## RABA4B – Ras-related protein RABA4b, Arabidopsis thaliana

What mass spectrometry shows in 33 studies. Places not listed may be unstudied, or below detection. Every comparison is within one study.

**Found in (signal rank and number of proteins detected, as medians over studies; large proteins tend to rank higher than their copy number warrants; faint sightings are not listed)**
- root; #800 of 4800 (5 studies, 310 to 2200)
- shoot; #1000 of 4400 (5 studies, 660 to 2900)
- rosette; #1300 of 4600 (2 studies, 890 to 1700)
- seedling; #1300 of 4200 (8 studies, middle half 1000 to 2700)
- cultured cells; #1600 of 5100 (2 studies, 1000 to 2100)
- seedling (Arabidopsis thaliana with Actinacidiphila bryophytorum); #1200 of 2400 (1 study)
- seedling (Arabidopsis thaliana with Actinacidiphila cocklensis); #1200 of 2400 (1 study)
- leaf epidermis; #1600 of 3700 (1 study)
- leaf; #1700 of 3700 (3 studies, 920 to 1900)
- leaf epidermis (Arabidopsis thaliana with Fusarium graminearum); #1800 of 3600 (1 study)
- whole plant; #2300 of 4900 (3 studies, 2100 to 5200)
- cell suspension culture; #2500 of 4800 (1 study)
- seed; #3300 of 7800 (1 study)

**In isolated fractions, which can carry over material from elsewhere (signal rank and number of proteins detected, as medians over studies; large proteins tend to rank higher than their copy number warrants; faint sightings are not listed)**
- chloroplasts; #830 of 3700 (1 study)
- root, plasma membrane; #960 of 4800 (1 study)
- cultured cells, clathrin-coated vesicles; #910 of 3400 (1 study)

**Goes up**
- imbibed (48 h) vs after-ripened seeds, monosomal fraction [seeds of Arabidopsis thaliana accession Col-0]: 6.1x (n=3)
- imbibed (48 h) vs after-ripened seeds, monosomal fraction [seeds of Arabidopsis thaliana accession Cvi-0]: 2.8x (n=3)

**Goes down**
- Cvi-0 vs Col-0, imbibed seeds, monosomal fraction [seeds of Arabidopsis thaliana accession Cvi-0 vs seeds of Arabidopsis thaliana accession Col-0]: 3.4x (n=3)
- Cvi-0 vs Col-0, imbibed seeds, polysomal fraction [seeds of Arabidopsis thaliana accession Cvi-0 vs seeds of Arabidopsis thaliana accession Col-0]: 2.6x (n=3)
- carbon starvation vs control with carbon, in atg5 knockout [Arabidopsis thaliana plants]: 1.6x (n=4)
- carbon starvation vs control with carbon, in atg8 nine-gene mutant [Arabidopsis thaliana plants]: 3.1x (n=4)

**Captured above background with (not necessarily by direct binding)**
- AP-3β-GFP pull-down vs GFP alone [anti-GFP pull-downs from 7-day-old Arabidopsis thaliana seedlings expressing AP-3β-GFP vs anti-GFP pull-downs from 7-day-old Arabidopsis thaliana seedlings expressing GFP]: quantified only in AP-3β-GFP (n=2)
- PNET1-TurboID pull-down vs wild type [streptavidin pull-downs of biotinylated proteins from 4-day-old Arabidopsis thaliana seedlings]: quantified only in PNET1-TurboID (n=2)

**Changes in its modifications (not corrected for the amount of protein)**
- K202 ubiquitination (K-ε-GG) (Q9SMQ6): dexamethasone (10 µM, 6 h, VND7 induction) vs mock, in VND7-VP16-GR line [10-day-old Arabidopsis thaliana seedlings]: 2.3x higher (n=4)